Bos taurus PUM3, KIAA0020 protein

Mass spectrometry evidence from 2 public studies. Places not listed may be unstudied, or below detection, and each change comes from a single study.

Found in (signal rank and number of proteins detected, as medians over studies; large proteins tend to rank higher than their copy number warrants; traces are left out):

- myoblasts [#1000 of 4800 (1 study)]
- MDBK cells (Bos taurus with Caprine alphaherpesvirus 1) [#1800 of 3100 (1 study)]
- MDBK cells [#1900 of 3100 (1 study)]

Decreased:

- conventional differentiation medium vs undifferentiated myoblasts in myoblast medium, in primary bovine myoblast lines derived from skeletal muscle and expanded in culture: 1.8-fold (n=2)